## ATP5F1B (ATP synthase subunit beta), Canis lupus

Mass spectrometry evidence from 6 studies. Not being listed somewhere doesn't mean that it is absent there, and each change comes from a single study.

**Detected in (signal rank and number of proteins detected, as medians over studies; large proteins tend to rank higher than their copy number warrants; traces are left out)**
• mammary tumor  #18 of 2000 (1 study)
• SI-6 cells (Canis lupus familiaris with Influenza A virus)  #23 of 1300 (1 study)
• MDCK cells (Canis lupus familiaris with Influenza A virus)  #25 of 1300 (1 study)
• endothelial colony-forming cells  #76 of 7200 (1 study)
• mammary gland stroma  #53 of 160 (1 study)

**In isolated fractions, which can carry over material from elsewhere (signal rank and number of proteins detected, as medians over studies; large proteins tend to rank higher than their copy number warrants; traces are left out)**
• jejunum, mucus  #15 of 3500 (1 study)
• duodenum, mucus  #16 of 3300 (1 study)
• cecum, mucus  #25 of 2700 (1 study)
• ileum, mucus  #29 of 3100 (1 study)
• distal colon, mucus  #32 of 3600 (1 study)
• proximal colon, mucus  #33 of 3200 (1 study)

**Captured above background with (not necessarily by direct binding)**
• anti-GFP pull-downs from MDCK-C7 cells expressing tagged human claudins or GFP | claudin 12 pull-down vs GFP alone | 2.3× (n=4)
• anti-GFP pull-downs from MDCK-C7 cells expressing tagged human claudins or GFP | claudin 15 pull-down vs GFP alone | 2.8× (n=4)
• anti-GFP pull-downs from MDCK-C7 cells expressing tagged human claudins or GFP | claudin 5 pull-down vs GFP alone | 2× (n=4)